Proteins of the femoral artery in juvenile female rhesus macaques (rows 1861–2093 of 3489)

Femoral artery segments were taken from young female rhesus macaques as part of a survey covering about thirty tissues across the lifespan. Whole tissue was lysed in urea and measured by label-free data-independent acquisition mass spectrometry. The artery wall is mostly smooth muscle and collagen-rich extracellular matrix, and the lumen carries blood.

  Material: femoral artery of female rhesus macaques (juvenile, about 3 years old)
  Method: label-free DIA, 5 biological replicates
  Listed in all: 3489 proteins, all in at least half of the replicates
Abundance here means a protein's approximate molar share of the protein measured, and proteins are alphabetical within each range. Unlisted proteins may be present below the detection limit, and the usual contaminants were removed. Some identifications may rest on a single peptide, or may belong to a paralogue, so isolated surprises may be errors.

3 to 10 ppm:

| gene or accession | name |
| --- | --- |
| A0A1D5Q4D0 |  |
| A0A1D5Q4P4 |  |
| A0A1D5Q5B5 |  |
| A0A1D5Q933 |  |
| A0A1D5QB71 |  |
| A0A1D5QB80 |  |
| A0A1D5QBF5 |  |
| A0A1D5QDL5 |  |
| A0A1D5QGH4 | Protein scribble homolog |
| A0A1D5QKA9 |  |
| A0A1D5QKS3 |  |
| A0A1D5QL88 |  |
| A0A1D5QQ74 |  |
| A0A1D5QUU4 |  |
| A0A1D5QW74 |  |
| A0A1D5QX89 |  |
| A0A1D5QYT5 |  |
| A0A1D5R6H8 |  |
| A0A1D5R708 |  |
| A0A1D5R848 |  |
| A0A1D5RAQ9 |  |
| A0A1D5RAS0 |  |
| A0A1D5RB04 |  |
| A0A1D5RD66 |  |
| A0A1D5RD87 |  |
| A0A1D5RDF7 |  |
| A0A1D5RDY2 |  |
| A0A1D5RG81 |  |
| A0A1D5RGJ9 |  |
| A0A1D5RGV2 | Ig-like domain-containing protein |
| A0A1D5RHG2 |  |
| A0A1D5RIA2 |  |
| A0A1D5RJA3 |  |
| ABCE1 | ATP-binding cassette sub-family E member 1 |
| ABI2 | Abl interactor 2 |
| ABLIM1 | Actin binding LIM protein 1 |
| ACADSB | Short/branched chain specific acyl-CoA dehydrogenase, mitochondrial |
| ACAT2 | Acetyl-CoA acetyltransferase 2 |
| ACSL1 | Long-chain-fatty-acid--CoA ligase |
| ACSM3 | medium-chain acyl-CoA ligase |
| ACY1 | Aminoacylase-1 |
| ADCY5 | Adenylate cyclase type 5 |
| ADI1 | Acireductone dioxygenase |
| ADIH | Adiponectin H |
| AHSA1 | Activator of 90 kDa heat shock protein ATPase homolog 1 |
| AKT1 | RAC-alpha serine/threonine-protein kinase |
| ALDH3A1 | Aldehyde dehydrogenase |
| ANK2 | Ankyrin 2 |
| ANP32B | Acidic leucine-rich nuclear phosphoprotein 32 family member |
| APIP | Methylthioribulose-1-phosphate dehydratase |
| APOOL | MICOS complex subunit |
| ARF6 | ADP-ribosylation factor 6 |
| BZW1 | Basic leucine zipper and W2 domains 1 |
| C1QB | Complement C1q B chain |
| C2 | Complement C2 |
| C3orf10 | Protein BRICK1 |
| C8A | Complement C8 alpha chain |
| CAND2 | Cullin-associated NEDD8-dissociated protein 2 isoform 1 |
| CASP6 | Caspase-6 |
| CCDC3 | Coiled-coil domain containing 3 |
| CCDC9 | Coiled-coil domain containing 9 |
| CCN3 | CCN family member 3 |
| CD248 | Endosialin |
| CMAS | N-acylneuraminate cytidylyltransferase |
| CMBL | Carboxymethylenebutenolidase homolog |
| COBLL1 | Cordon-bleu WH2 repeat protein like 1 |
| COPS7A | COP9 signalosome complex subunit 7a |
| COQ6 | Ubiquinone biosynthesis monooxygenase COQ6, mitochondrial |
| CPSF7 | Cleavage and polyadenylation specificity factor subunit 7 |
| CRELD1 | protein disulfide-isomerase |
| CSNK2B | Casein kinase II subunit beta |
| CTBP1 | C-terminal-binding protein 1 |
| CTBP2 | C-terminal-binding protein 2 |
| DERL1 | Derlin |
| DNAJA3 | DnaJ homolog subfamily A member 3, mitochondrial |
| DNAJB2 | DnaJ heat shock protein family (Hsp40) member B2 |
| DSC2 | Desmocollin 2 |
| DYSF | Dysferlin |
| EGK_00179 | V-SNARE coiled-coil homology domain-containing protein |
| EGK_02423 | Lipopolysaccharide-binding protein |
| EGK_02625 | Mitochondrial antiviral-signaling protein |
| EGK_05658 | LIM and senescent cell antigen-like-containing domain protein |
| EGK_06529 | Tripeptidyl-peptidase 1 |
| EGK_08060 | Mitochondrial 2-oxoglutarate/malate carrier protein |
| EGK_10696 | IRG-type G domain-containing protein |
| EGK_12465 | Periplakin |
| EGK_12823 | Ubiquinone biosynthesis protein |
| EGK_19405 | Nucleolar GTP-binding protein 1 |
| EGK_21211 | Stromelysin-3 |
| EIF2S2 | Eukaryotic translation initiation factor 2 subunit 2 |
| EIF2S3 | protein-synthesizing GTPase |
| EIF4A3 | Eukaryotic initiation factor 4A-III |
| ELMO1 | Engulfment and cell motility 1 |
| EPN1 | Epsin 1 |
| EPS15 | Epidermal growth factor receptor pathway substrate 15 |
| F6PU89 |  |
| F6QAL8 |  |
| F6TKU8 |  |
| F6TVW3 |  |
| F6TZC2 |  |
| F6UFR3 |  |
| F6W1J6 |  |
| F6W1Y8 |  |
| F6ZDE9 |  |
| F7B7A2 |  |
| F7BA07 |  |
| F7BZB2 |  |
| F7C7H6 |  |
| F7FM98 |  |
| F7G3M3 |  |
| F7GG28 |  |
| F7GJL7 |  |
| F7GYA0 |  |
| F7H529 |  |
| F7H5T4 |  |
| F7H864 |  |
| F7HIK9 |  |
| F7HRG6 |  |
| F7HTX7 |  |
| FAF1 | Fas associated factor 1 |
| FARP1 | FERM, ARHGEF and pleckstrin domain-containing protein 1 |
| FARSB | Phenylalanine--tRNA ligase beta subunit |
| FKBP5 | peptidylprolyl isomerase |
| FSTL1 | Follistatin-related protein 1 |
| FUBP1 | Far upstream element-binding protein 1 |
| FUBP3 | Far upstream element-binding protein 3 |
| G3BP2 | Ras GTPase-activating protein-binding protein 2 |
| G7N397 |  |
| GART | Trifunctional purine biosynthetic protein adenosine-3 |
| GCLC | Glutamate--cysteine ligase |
| GFUS | GDP-L-fucose synthase |
| GLS | glutaminase |
| GPD2 | Glycerol-3-phosphate dehydrogenase |
| GPHN | Gephyrin |
| GPS1 | COP9 signalosome complex subunit 1 |
| GSPT1 | G1 to S phase transition 1 |
| H9H433 | Ig-like domain-containing protein |
| HAMP | Hepcidin antimicrobial peptide |
| HEBP2 | Heme-binding protein 2 |
| HGS | Hepatocyte growth factor-regulated tyrosine kinase substrate |
| HINT2 | Histidine triad nucleotide binding protein 2 |
| HMBS | Porphobilinogen deaminase |
| HPCAL1 | Hippocalcin-like protein 1 |
| HSP90AA1 | Heat shock protein HSP 90-alpha isoform 2 |
| HSPA12B | Heat shock protein family A (Hsp70) member 12B |
| HTRA2 | Serine protease HTRA2, mitochondrial |
| HUWE1 | E3 ubiquitin-protein ligase HUWE1 |
| IAH1 | Isoamyl acetate-hydrolyzing esterase 1 homolog |
| IGF2R | Cation-independent mannose-6-phosphate receptor |
| ISOC1 | Isochorismatase domain-containing protein 1 |
| ITLN1 | Intelectin 1 |
| KIAA1671 | KIAA1671 |
| KPNA3 | Importin subunit alpha |
| LANCL2 | LanC-like protein 2 |
| LIMCH1 | LIM and calponin homology domains 1 |
| LOC711104 | Luc7-like protein |
| LOC714514 | Complement C3 |
| LOXL1 | protein-lysine 6-oxidase |
| LSM2 | U6 snRNA-associated Sm-like protein LSm2 |
| LSP1 | Lymphocyte specific protein 1 |
| M6PR | Cation-dependent mannose-6-phosphate receptor |
| MACROD1 | MACRO domain-containing protein 1 |
| MAP1S | Microtubule-associated protein 1S |
| MAP7D1 | MAP7 domain-containing protein 1 |
| MBP | Myelin basic protein |
| MCU | Calcium uniporter protein |
| MGMT | Methylated-DNA--protein-cysteine methyltransferase |
| MRC2 | C-type mannose receptor 2 |
| MRI1 | Methylthioribose-1-phosphate isomerase |
| MYL10 | Myosin light chain 10 |
| NADK2 | NAD kinase 2, mitochondrial |
| NAE1 | NEDD8-activating enzyme E1 regulatory subunit |
| NAXD | ATP-dependent (S)-NAD(P)H-hydrate dehydratase |
| NCK2 | Cytoplasmic protein |
| ND1 | NADH-ubiquinone oxidoreductase chain 1 |
| NDRG1 | N-myc downstream regulated 1 |
| NDUFA12 | NADH dehydrogenase [ubiquinone] 1 alpha subcomplex subunit 12 |
| NDUFB7 | NADH dehydrogenase [ubiquinone] 1 beta subcomplex subunit 7 |
| NDUFB8 | NADH dehydrogenase [ubiquinone] 1 beta subcomplex subunit 8, mitochondrial |
| NEK7 | NEK6-subfamily protein kinase |
| NPLOC4 | Nuclear protein localization protein 4 homolog |
| OSBPL2 | Oxysterol-binding protein |
| PABPC4 | Polyadenylate-binding protein |
| PAK2 | non-specific serine/threonine protein kinase |
| PBLD | Phenazine biosynthesis-like domain-containing protein |
| PCNP | PEST proteolytic signal-containing nuclear protein |
| PDE5A | Phosphodiesterase |
| PDK3 | Protein-serine/threonine kinase |
| PFKL | ATP-dependent 6-phosphofructokinase |
| PHGDH | D-3-phosphoglycerate dehydrogenase |
| PI15 | Peptidase inhibitor 15 |
| PI4K2A | 4-hydroxy-2-oxoglutarate aldolase, mitochondrial |
| PLBD1 | Phospholipase B-like |
| PLSCR4 | Phospholipid scramblase |
| PMM2 | Phosphomannomutase |
| PODN | Podocan |
| PPL | Periplakin |
| PPME1 | Protein phosphatase methylesterase 1 |
| PPP2R5C | Serine/threonine-protein phosphatase 2A 56 kDa regulatory subunit |
| PPP2R5E | Serine/threonine-protein phosphatase 2A 56 kDa regulatory subunit |
| PPP5C | Serine/threonine-protein phosphatase |
| PROS1 | Vitamin K-dependent protein S |
| PSMC6 | 26S proteasome regulatory subunit 10B |
| PSMD12 | 26S proteasome non-ATPase regulatory subunit 12 |
| PSMD4 | 26S proteasome non-ATPase regulatory subunit 4 |
| PTER | N-acetyltaurine hydrolase |
| RBFOX2 | RNA binding protein fox-1 homolog 2 |
| RBM39 | RNA binding motif protein 39 |
| REXO2 | Oligoribonuclease, mitochondrial |
| S100A13 | Protein S100-A13 |
| SELENOH | Selenoprotein H |
| SH3GLB1 | Endophilin-B1 |
| SLC25A10 | Mitochondrial dicarboxylate carrier |
| SNRPA1 | Small nuclear ribonucleoprotein polypeptide A' |
| SORT1 | Sortilin |
| SRPRB | Signal recognition particle receptor subunit beta |
| Srpx2 | Sushi repeat-containing protein SRPX2 |
| SRRM2 | Serine/arginine repetitive matrix 2 |
| STRIP1 | Striatin-interacting protein 1 |
| STRN3 | Striatin-3 |
| SUSD2 | Sushi domain containing 2 |
| SYNGR2 | Synaptogyrin |
| TAF4B | Transcription initiation factor TFIID subunit 4B |
| TRAPPC1 | Potassium voltage-gated channel subfamily A regulatory beta subunit 3 |
| TSG101 | Tumor susceptibility 101 |
| TSN | Translin |
| TWSG1 | Twisted gastrulation BMP signaling modulator 1 |
| UBA2 | SUMO-activating enzyme subunit 2 |
| UBA3 | NEDD8-activating enzyme E1 catalytic subunit |
| UROD | Uroporphyrinogen decarboxylase |
| USP15 | Ubiquitin carboxyl-terminal hydrolase |
| WDR44 | WD repeat-containing protein 44 |
| WFS1 | Wolframin |